**Cavia porcellus TUBB4A, Tubulin beta chain**

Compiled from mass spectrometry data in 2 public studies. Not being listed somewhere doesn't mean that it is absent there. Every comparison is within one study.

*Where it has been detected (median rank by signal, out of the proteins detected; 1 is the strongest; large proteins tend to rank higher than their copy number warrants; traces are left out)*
- cochlea — no. 270 of 1300 (1 study)
- retina — no. 2800 of 6600 (1 study)
- choroid — no. 4100 of 6700 (1 study)
- sclera — no. 4200 of 6100 (1 study)